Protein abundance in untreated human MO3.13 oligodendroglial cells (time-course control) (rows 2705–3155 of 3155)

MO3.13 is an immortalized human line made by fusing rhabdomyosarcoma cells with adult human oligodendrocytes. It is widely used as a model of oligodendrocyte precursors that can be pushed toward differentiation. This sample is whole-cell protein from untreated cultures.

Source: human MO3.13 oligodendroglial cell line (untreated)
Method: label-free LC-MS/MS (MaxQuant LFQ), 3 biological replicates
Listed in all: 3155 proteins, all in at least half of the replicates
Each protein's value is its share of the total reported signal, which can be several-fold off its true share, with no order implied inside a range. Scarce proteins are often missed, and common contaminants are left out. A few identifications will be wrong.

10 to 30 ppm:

ADAM10
AGPAT5
ALDH3A2
ANAPC5
AP1S1
ARFGEF2
ARHGAP10
ARHGEF6
ASCC2
ATP6V1D
ATXN2
B3GALT6
BARGIN/SH3BP1
BCAT2
BGN
BOP1
BTAF1
BUB1
C12orf57
CD320
CDC23
CFAP298
CHAMP1
CHD1L
CHMP4B
CMBL
CNTNAP1
COIL
COL11A1
COQ9
CPNE8/CPNE9/CPNE5
DAGLB
DDI2
DDRGK1
DEGS1
DHCR7
DHRS1
EFL1
ENDOD1
ERCC3
EXOC2
EYA3
FLAD1
FMR1
FN3K
GATC
GEMIN4
GIT2
GLA
GNA11
GNB1L
GUSB
HOMER3
INTS2
KCTD15
KIF15
KPNA1
LANCL2
LRCH4
LSM14B
MAP2K3
MAP4K3
MED1
MED25
MEX3A/MEX3B/MEX3D/…
MRPL49
MVK
MYD88
NCBP3
NEDD4
NEK6
NELFB
NRM
NUDT4
NUF2
OGFRL1
OVCA2
PARP2
PDCD2
PDXDC1
PIP4P2
PLXNA1
POLE
PPM1G
PPP1R10
PRCP
PSMD10
PTDSS2
QSOX2
RAB12
RABL6
RAF1
REPS1
RGS10
RPP30
RPS25
RPS6KA3
RTKN
RTN2
SCPEP1
SLC33A1
SLC35A4
SMARCAD1
SMARCE1
SMG9
SMYD1
SNTB2
SPAG9
SPNS1
SRSF10/SRSF12
STAT6
STK39
STRIP1
STRN4
TBCC
TEX264
TMEM65
TRAPPC3
TREX1
TRIM24
TSEN15
UBE2Z
USP19
VPS18
VPS4B
XPO4
ZC3H11A
ZC3H7A
ZMYM4
ZNF207
ZNHIT3

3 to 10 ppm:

AATF
ABCB6
ABRAXAS2
ACOX3
ACSF3
ACTR5
ACYP1
ADAM17
ADD3
ALDH16A1
ALDH1L2
AMMECR1L/AMMECR1
ARFIP2
ARHGAP4
ARHGEF40
ARID3B
ARIH2
ARL2BP
ARRB2
ASAP1
ASRGL1
ATG9A
ATP2A1
ATP6AP2
ATP6V0D1
BCKDK
BMS1
BPNT2
BRD1
BROX
C17orf75
CALD1
CAVIN1
CCDC88A
CDCA2
CDK5RAP1
CEP131
CERT1
CHM
CHN1
CNBP
CNIH1
COL1A2
COQ5
CPT1A
CRIP2
CTU2
CUL5
DAPK3
DDX10
DDX46
DDX55
DERL2
DHODH
DHX40
DICER1
DNTTIP1
DOCK1
DOHH
DPH1
DPYSL5
DR1
DTX3L
DYNLRB1/DYNLRB2
ECSIT
ECT2
EDRF1
EED
EIF1
EIF4G3
EIPR1
ELMO2
ELOVL1
EP400
EPHX1
EPM2AIP1
ETHE1
EWSR1
EXTL3
FADS1
FAM114A2
FASTKD2
FBXO22
FBXO30
FCGRT
FKBP15
FN3KRP
FNBP1L
FTSJ1
FZD7
GAS2
GATAD2B
GIGYF2
GINS1
GIT1
GNAI1
GOLGA3
GPAT4
GPC1
GPN3
GRHPR
GRK2
GTF2H2/GTF2H2C
HEXB
HLTF
HMGCL
HPS6
HSPA12A
IK
INPPL1
INTS10
INTS4
JMJD6
KCTD9
KIDINS220
KSR1
LAMB2
LCLAT1
LIG4
LIN28B
LIPA
LMCD1
LNPK
LRCH3
LRRTM4
LRWD1
LSG1
LTV1
MAP2
MAP3K20
MAPKAPK2
MARCHF5
MARK2
MBLAC2
MCCC1
MED15
MED23
MED24
METTL16
METTL3
MFF
MIOS
MLIP
MLST8
MOCS3
MRPL17
MRPL41
MTF2
MVD
MYL6B
MYO18A
N4BP1
NAA20
NAA40
NAGA
NAV1
NCOA2
NDN
NECAP2
NEK9
NEPRO
NEXN
NFKB2
NFS1
NUCB1
ORC6
OSBPL3
OTUD4
P3H4
PANK4
PBXIP1
PDCD2L
PDCD5
PDXP
PIN4
PIP4K2C
PISD
PLA2G15
PLD2
PLIN2
PNMA1
POLE2
POLR3C
POLR3E
POU2F1/POU2F2/POU2F3
PPFIA1
PPIL2
PPP6R3
PRKAB1
PRKAG1
PRKCA
PRKD2
PRORP
PRPF39
PTPN14
PTX3
Q6ZSR9 (Uncharacterized protein FLJ45252)
QRSL1
QSER1
RAB2B
RAB33B/RAB33A
RAD51C
RANGRF
RAPSN
RASA1
RBBP9
RBM15B
RBM27
RBM6
RCN3
RDX
REXO4
RINT1
RIOK1
RNASEH2B
RPL34
RPP40
RPS28
RPTOR
SAMD4A
SARM1
SATB2/SATB1
SEC16A
SEC24B
SEL1L
SERBP1
SGCB
SHPK
SHROOM3
SIRT2
SKIC3
SLC12A4/SLC12A6
SLC1A4
SLC25A15
SLC25A17
SLC35E1
SLIRP
SMC6
SNAP23
SNW1
SPECC1L
SPRY1
SPRYD4
SRSF1
STAMBP
STK11IP
STYXL2
SVIL
SYNPO2
SYNRG
TACC1
TAF1C
TAF6
TAOK1/TAOK3
TBP/TBPL2
TDP1
TERF1
TJP2
TMEM209
TNC
TONSL
TOX4
TPM2
TPRKB
TRA2B
TRAM1
TRAPPC5
TRIM27
TRIP10
TRMT11
TTI2
TTK
TUBGCP3
UBE2J1
UBE2J2
UGCG
UPF2
UQCC1
UQCRFS1/UQCRFS1P1
USP4
VIRMA
VPS28
VRK3
WASH6P/WASH3P/WASH2P/…
WDR11
WIZ
WRNIP1
XPO6
XXYLT1
YES1
YIF1B
YJU2
ZGPAT
ZMYM2
ZMYM3
ZMYND8
ZNF384
ZNF622

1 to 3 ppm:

AKAP13
DBT
DOCK6
EIF4ENIF1
ERCC6L
FBLN1
GLIPR2
GSTCD
KDM4A
KLC4
KRT18
MAP3K7
MBD3
NANP
NEURL4
NOTCH2
PUS3
SCFD2
SLU7
STX16
TRMT2A
URGCP